Homo sapiens IGLV2-14 Immunoglobulin lambda variable 2-14

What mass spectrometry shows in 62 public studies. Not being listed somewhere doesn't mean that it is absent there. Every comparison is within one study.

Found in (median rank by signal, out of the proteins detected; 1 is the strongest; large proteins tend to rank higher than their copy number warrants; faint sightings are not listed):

- blood serum | #140 of 440 (10 studies, middle half 110 to 170)
- blood plasma | #140 of 370 (26 studies, middle half 120 to 150)
- aortic valve | #460 of 3800 (1 study)
- tear fluid | #380 of 2400 (2 studies, 330 to 440)
- saliva | #320 of 820 (3 studies, 200 to 520)
- aqueous humor | #350 of 640 (2 studies, 340 to 370)
- cerebrospinal fluid | #610 of 1200 (5 studies, 270 to 640)
- nasal secretions | #670 of 1400 (1 study)
- bile | #1100 of 2000 (2 studies, 1100 to 1200)
- bronchoalveolar lavage fluid | #2100 of 4600 (1 study)
- skeletal muscle | #1700 of 2700 (2 studies, 1600 to 1800)
- liver metastasis | #3000 of 7000 (1 study)
- right atrium | #3400 of 5200 (1 study)

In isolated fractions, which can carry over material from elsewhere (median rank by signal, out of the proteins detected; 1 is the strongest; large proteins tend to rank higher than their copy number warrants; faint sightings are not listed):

- blood plasma, extracellular vesicles | #120 of 780 (6 studies, 61 to 280)
- bone marrow, extracellular vesicles | #170 of 950 (1 study)

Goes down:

- 7 days storage vs immediate processing, citrate tube — large extracellular vesicles isolated from blood plasma of healthy adults — 9.9x (n=3)